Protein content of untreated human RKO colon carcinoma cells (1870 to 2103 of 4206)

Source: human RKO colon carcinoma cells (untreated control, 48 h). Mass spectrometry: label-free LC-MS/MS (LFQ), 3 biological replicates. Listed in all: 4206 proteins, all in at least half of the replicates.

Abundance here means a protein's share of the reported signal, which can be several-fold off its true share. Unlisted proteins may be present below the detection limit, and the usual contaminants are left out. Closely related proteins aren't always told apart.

symbol	protein id	protein	amount (ppm)
DNAAF5	Q86Y56	Dynein axonemal assembly factor 5	48
SEC31A	O94979	Protein transport protein Sec31A	48
SPINT1	O43278	Kunitz-type protease inhibitor 1	48
LSM1	O15116	U6 snRNA-associated Sm-like protein LSm1	48
MOB1A	Q9H8S9	MOB kinase activator 1A	48
SCAF4	O95104	SR-related and CTD-associated factor 4	48
HDGFL2	Q7Z4V5	Hepatoma-derived growth factor-related protein 2	48
FLOT2	Q14254	Flotillin-2	48
MAP1S	Q66K74	Microtubule-associated protein 1S	48
GPC1	P35052	Glypican-1	48
COA4	Q9NYJ1	Cytochrome c oxidase assembly factor 4 homolog, mitochondrial	48
UTP4	Q969X6	U3 small nucleolar RNA-associated protein 4 homolog	48
YAP1	P46937	Transcriptional coactivator YAP1	48
AAR2	Q9Y312	Protein AAR2 homolog	48
NHLRC2	Q8NBF2	NHL repeat-containing protein 2	47
NDUFA9	Q16795	NADH dehydrogenase [ubiquinone] 1 alpha subcomplex subunit 9, mitochondrial	47
KDM3B	Q7LBC6	Lysine-specific demethylase 3B	47
MAP4K4	O95819	Mitogen-activated protein kinase kinase kinase kinase 4	47
CPT1A	P50416	Carnitine O-palmitoyltransferase 1, liver isoform	47
RAB8A	P61006	Ras-related protein Rab-8A	47
WDR5	P61964	WD repeat-containing protein 5	47
OGFR	Q9NZT2	Opioid growth factor receptor	47
THUMPD3	Q9BV44	tRNA (guanine(6)-N(2))-methyltransferase THUMP3	47
MOGS	Q13724	Mannosyl-oligosaccharide glucosidase	47
ISOC2	Q96AB3	Isochorismatase domain-containing protein 2	47
PDLIM7	Q9NR12	PDZ and LIM domain protein 7	47
SCLY	Q96I15	Selenocysteine lyase	47
CRNKL1	Q9BZJ0	Crooked neck-like protein 1	47
NELFE	P18615	Negative elongation factor E	47
CETN2	P41208	Centrin-2	47
STXBP1	P61764	Syntaxin-binding protein 1	47
TOMM5	Q8N4H5	Mitochondrial import receptor subunit TOM5 homolog	47
EXOC7	Q9UPT5	Exocyst complex component 7	47
QRICH1	Q2TAL8	Transcriptional regulator QRICH1	47
DUSP12	Q9UNI6	Dual specificity protein phosphatase 12	47
RIMOC1	A6NDU8	RAB7A-interacting MON1-CCZ1 complex subunit 1	46
DOHH	Q9BU89	Deoxyhypusine hydroxylase	46
NOC2L	Q9Y3T9	Nucleolar complex protein 2 homolog	46
SLTM	Q9NWH9	SAFB-like transcription modulator	46
MRPS35	P82673	Small ribosomal subunit protein mS35	46
AP1B1	Q10567	AP-1 complex subunit beta-1	46
IFIT5	Q13325	Interferon-induced protein with tetratricopeptide repeats 5	46
ATP2B1	P20020	Plasma membrane calcium-transporting ATPase 1	46
PRIM1	P49642	DNA primase small subunit	46
ZNF207	O43670	BUB3-interacting and GLEBS motif-containing protein ZNF207	46
GINS3	Q9BRX5	DNA replication complex GINS protein PSF3	46
MAGED2	Q9UNF1	Melanoma-associated antigen D2	46
STX12	Q86Y82	Syntaxin-12	46
PTBP3	O95758	Polypyrimidine tract-binding protein 3	46
MTPAP	Q9NVV4	Poly(A) RNA polymerase, mitochondrial	46
MCAT	Q8IVS2	Malonyl-CoA-acyl carrier protein transacylase, mitochondrial	46
ATL2	Q8NHH9	Atlastin-2	46
TEX10	Q9NXF1	Testis-expressed protein 10	46
MRPS28	Q9Y2Q9	Small ribosomal subunit protein bS1m	46
NOL11	Q9H8H0	Nucleolar protein 11	45
COASY	Q13057	Bifunctional coenzyme A synthase	45
MRPL37	Q9BZE1	Large ribosomal subunit protein mL37	45
ICAM1	P05362	Intercellular adhesion molecule 1	45
THOC2	Q8NI27	THO complex subunit 2	45
UBXN7	O94888	UBX domain-containing protein 7	45
GOLPH3	Q9H4A6	Golgi phosphoprotein 3	45
SAAL1	Q96ER3	Protein SAAL1	45
PKN1	Q16512	Serine/threonine-protein kinase N1	45
GOLGA4	Q13439	Golgin subfamily A member 4	45
SEC61A1	P61619	Protein transport protein Sec61 subunit alpha isoform 1	45
COPG2	Q9UBF2	Coatomer subunit gamma-2	45
PLP2	Q04941	Proteolipid protein 2	45
SEC24C	P53992	Protein transport protein Sec24C	45
BCAT2	O15382	Branched-chain-amino-acid aminotransferase, mitochondrial	45
MRPL13	Q9BYD1	Large ribosomal subunit protein uL13m	45
SERPINB9	P50453	Serpin B9	45
USP19	O94966	Ubiquitin carboxyl-terminal hydrolase 19	45
PLXNB2	O15031	Plexin-B2	45
GOSR1	O95249	Golgi SNAP receptor complex member 1	45
DDX31	Q9H8H2	ATP-dependent DNA helicase DDX31	45
SMCHD1	A6NHR9	Structural maintenance of chromosomes flexible hinge domain-containing protein 1	45
MKLN1	Q9UL63	Muskelin	45
NFKB1	P19838	Nuclear factor NF-kappa-B p105 subunit	45
COMMD9	Q9P000	COMM domain-containing protein 9	45
NUCB2	P80303	Nucleobindin-2	45
HIBADH	P31937	3-hydroxyisobutyrate dehydrogenase, mitochondrial	44
NHP2	Q9NX24	H/ACA ribonucleoprotein complex subunit 2	44
CDKN2AIP	Q9NXV6	CDKN2A-interacting protein	44
POLR1D	A0A0R4J2F3	DNA-directed RNA polymerases I and III subunit RPAC2	44
UAP1L1	Q3KQV9	UDP-N-acetylhexosamine pyrophosphorylase-like protein 1	44
CUL2	Q13617	Cullin-2	44
COX17	Q14061	Cytochrome c oxidase copper chaperone	44
MIA3	Q5JRA6	Transport and Golgi organization protein 1 homolog	44
SOAT1	P35610	Sterol O-acyltransferase 1	44
CEBPZ	Q03701	CCAAT/enhancer-binding protein zeta	44
ETNK1	Q9HBU6	Ethanolamine kinase 1	44
P4HA1	P13674	Prolyl 4-hydroxylase subunit alpha-1	44
CTBP2	P56545	C-terminal-binding protein 2	44
PRKRA	O75569	Interferon-inducible double-stranded RNA-dependent protein kinase activator A	44
SNRPB2	P08579	U2 small nuclear ribonucleoprotein B''	44
RNGTT	O60942	mRNA-capping enzyme	44
AQR	O60306	RNA helicase aquarius	44
NAA25	Q14CX7	N-alpha-acetyltransferase 25, NatB auxiliary subunit	44
ZC3HAV1L	Q96H79	Zinc finger CCCH-type antiviral protein 1-like	44
FLAD1	Q8NFF5	FAD synthase	44
DIDO1	Q9BTC0	Death-inducer obliterator 1	43
MYO5A	Q9Y4I1	Unconventional myosin-Va	43
RTCA	O00442	RNA 3'-terminal phosphate cyclase	43
ARL8B	Q9NVJ2	ADP-ribosylation factor-like protein 8B	43
TBC1D4	O60343	TBC1 domain family member 4	43
YES1	P07947	Tyrosine-protein kinase Yes	43
RFC1	P35251	Replication factor C subunit 1	43
LIG3	P49916	DNA ligase 3	43
KRI1	Q8N9T8	Protein KRI1 homolog	43
CISD1	Q9NZ45	CDGSH iron-sulfur domain-containing protein 1	43
CPSF1	Q10570	Cleavage and polyadenylation specificity factor subunit 1	43
GTF2B	Q00403	Transcription initiation factor IIB	43
LTV1	Q96GA3	Protein LTV1 homolog	43
ACOT9	Q9Y305	Acyl-coenzyme A thioesterase 9, mitochondrial	43
PSME4	Q14997	Proteasome activator complex subunit 4	43
NUDCD2	Q8WVJ2	NudC domain-containing protein 2	43
CPT2	P23786	Carnitine O-palmitoyltransferase 2, mitochondrial	43
TAF15	Q92804	TATA-binding protein-associated factor 2N	43
RRP1	P56182	Ribosomal RNA processing protein 1 homolog A	43
RAD21	O60216	Double-strand-break repair protein rad21 homolog	43
DCTN4	Q9UJW0	Dynactin subunit 4	43
IVD	P26440	Isovaleryl-CoA dehydrogenase, mitochondrial	43
USP9X	Q93008	Ubiquitin carboxyl-terminal hydrolase 9X	43
PPP6R1	Q9UPN7	Serine/threonine-protein phosphatase 6 regulatory subunit 1	43
CTCF	P49711	Transcriptional repressor CTCF	43
PSPH	P78330	Phosphoserine phosphatase	42
TUBGCP2	Q9BSJ2	Gamma-tubulin complex component 2	42
UBE2H	P62256	Ubiquitin-conjugating enzyme E2 H	42
NIP7	Q9Y221	60S ribosome subunit biogenesis protein NIP7 homolog	42
ABCF3	Q9NUQ8	ATP-binding cassette sub-family F member 3	42
OSTF1	Q92882	Osteoclast-stimulating factor 1	42
DENR	O43583	Density-regulated protein	42
LAMP1	P11279	Lysosome-associated membrane glycoprotein 1	42
EML4	Q9HC35	Echinoderm microtubule-associated protein-like 4	42
CPSF2	Q9P2I0	Cleavage and polyadenylation specificity factor subunit 2	42
YKT6	O15498	Synaptobrevin homolog YKT6	42
DCTD	P32321	Deoxycytidylate deaminase	42
MRPL50	Q8N5N7	Large ribosomal subunit protein mL50	42
PIGS	Q96S52	GPI-anchor transamidase component PIGS	42
PSMG1	O95456	Proteasome assembly chaperone 1	42
STRN3	Q13033	Striatin-3	42
GNL3L	Q9NVN8	Guanine nucleotide-binding protein-like 3-like protein	42
GTF3C3	Q9Y5Q9	General transcription factor 3C polypeptide 3	42
OPTN	Q96CV9	Optineurin	42
SRRM1	Q8IYB3	Serine/arginine repetitive matrix protein 1	42
PUS1	Q9Y606	Pseudouridylate synthase 1 homolog	42
TTC27	Q6P3X3	Tetratricopeptide repeat protein 27	42
WDR77	Q9BQA1	Methylosome protein WDR77	42
TBK1	Q9UHD2	Serine/threonine-protein kinase TBK1	42
FN3K	Q9H479	Fructosamine-3-kinase	41
BUD23	O43709	18S rRNA (guanine-N(7))-methyltransferase	41
MYCBP	Q99417	c-Myc-binding protein	41
CENPV	Q7Z7K6	Centromere protein V	41
MAD1L1	Q9Y6D9	Mitotic spindle assembly checkpoint protein MAD1	41
IWS1	Q96ST2	Protein IWS1 homolog	41
UPF2	Q9HAU5	Regulator of nonsense transcripts 2	41
FKBP10	Q96AY3	Peptidyl-prolyl cis-trans isomerase FKBP10	41
DDX20	Q9UHI6	Probable ATP-dependent RNA helicase DDX20	41
PARN	O95453	Poly(A)-specific ribonuclease PARN	41
RPP30	P78346	Ribonuclease P protein subunit p30	41
MRPL49	Q13405	Large ribosomal subunit protein mL49	41
NLE1	Q9NVX2	Notchless protein homolog 1	41
C11orf98	E9PRG8	Uncharacterized protein C11orf98	41
HMGN5	P82970	High mobility group nucleosome-binding domain-containing protein 5	41
IPO8	O15397	Importin-8	41
RRP7A	Q9Y3A4	Ribosomal RNA-processing protein 7 homolog A	41
SRP19	P09132	Signal recognition particle 19 kDa protein	41
TSG101	Q99816	Tumor susceptibility gene 101 protein	41
DHFR	P00374	Dihydrofolate reductase	41
PURA	Q00577	Transcriptional activator protein Pur-alpha	41
PGRMC2	O15173	Membrane-associated progesterone receptor component 2	41
PFN2	P35080	Profilin-2	41
DCPS	Q96C86	m7GpppX diphosphatase	41
MAK16	Q9BXY0	Protein MAK16 homolog	41
RPE	Q96AT9	Ribulose-phosphate 3-epimerase	40
MBNL1	Q9NR56	Muscleblind-like protein 1	40
IMPA1	P29218	Inositol monophosphatase 1	40
ACBD3	Q9H3P7	Golgi resident protein GCP60	40
THOC1	Q96FV9	THO complex subunit 1	40
NOP9	Q86U38	Nucleolar protein 9	40
WDR75	Q8IWA0	WD repeat-containing protein 75	40
AGFG1	P52594	Arf-GAP domain and FG repeat-containing protein 1	40
KDM2A	Q9Y2K7	Lysine-specific demethylase 2A	40
WDR46	O15213	WD repeat-containing protein 46	40
AASS	Q9UDR5	Alpha-aminoadipic semialdehyde synthase, mitochondrial	40
RFC3	P40938	Replication factor C subunit 3	40
PRRC2B	Q5JSZ5	Protein PRRC2B	40
WDR3	Q9UNX4	WD repeat-containing protein 3	40
COLGALT1	Q8NBJ5	Procollagen galactosyltransferase 1	40
NUP43	Q8NFH3	Nucleoporin Nup43	40
EIF2B3	Q9NR50	Translation initiation factor eIF2B subunit gamma	40
FAM50A	Q14320	Protein FAM50A	40
VCPIP1	Q96JH7	Deubiquitinating protein VCPIP1	40
RAB35	Q15286	Ras-related protein Rab-35	40
ITPR3	Q14573	Inositol 1,4,5-trisphosphate-gated calcium channel ITPR3	40
ARPC5	O15511	Actin-related protein 2/3 complex subunit 5	40
UBLCP1	Q8WVY7	Ubiquitin-like domain-containing CTD phosphatase 1	40
ASAP1	Q9ULH1	Arf-GAP with SH3 domain, ANK repeat and PH domain-containing protein 1	40
PPIE	Q9UNP9	Peptidyl-prolyl cis-trans isomerase E	39
NUP160	Q12769	Nuclear pore complex protein Nup160	39
CSTF3	Q12996	Cleavage stimulation factor subunit 3	39
HPDL	Q96IR7	4-hydroxyphenylpyruvate dioxygenase-like protein	39
AP1M1	Q9BXS5	AP-1 complex subunit mu-1	39
PQBP1	O60828	Polyglutamine-binding protein 1	39
ANKFY1	Q9P2R3	Rabankyrin-5	39
LARS2	Q15031	Leucine--tRNA ligase, mitochondrial	39
PHIP	Q8WWQ0	PH-interacting protein	39
APP	P05067	Amyloid-beta precursor protein	39
POLE3	Q9NRF9	DNA polymerase epsilon subunit 3	39
SACM1L	Q9NTJ5	Phosphatidylinositol-3-phosphatase SAC1	39
OXSM	Q9NWU1	3-oxoacyl-[acyl-carrier-protein] synthase, mitochondrial	39
SCO1	O75880	Protein SCO1 homolog, mitochondrial	39
FKBP8	Q14318	Peptidyl-prolyl cis-trans isomerase FKBP8	39
OXSR1	O95747	Serine/threonine-protein kinase OSR1	39
POLR1B	Q9H9Y6	DNA-directed RNA polymerase I subunit RPA2	39
SPOUT1	Q5T280	28S rRNA (uridine-N(3))-methyltransferase	39
METTL13	Q8N6R0	eEF1A lysine and N-terminal methyltransferase	39
SCYL2	Q6P3W7	SCY1-like protein 2	39
ETHE1	O95571	Persulfide dioxygenase ETHE1, mitochondrial	39
REXO4	Q9GZR2	RNA exonuclease 4	39
DHODH	Q02127	Dihydroorotate dehydrogenase (quinone), mitochondrial	39
PELO	Q9BRX2	Protein pelota homolog	38
BCAM	P50895	Basal cell adhesion molecule	38
RBM15	Q96T37	RNA-binding protein 15	38
GPD1L	Q8N335	Glycerol-3-phosphate dehydrogenase 1-like protein	38
IDH2	P48735	Isocitrate dehydrogenase [NADP], mitochondrial	38
GCLC	P48506	Glutamate--cysteine ligase catalytic subunit	38
NOL10	Q9BSC4	Nucleolar protein 10	38
ERLIN2	O94905	Erlin-2	38
SH3BP1	Q9Y3L3	SH3 domain-binding protein 1	38
EXOSC8	Q96B26	Exosome complex component RRP43	38
SPTLC2	O15270	Serine palmitoyltransferase 2	38
BST2	Q10589	Bone marrow stromal antigen 2	38
TRAF2	Q12933	TNF receptor-associated factor 2	38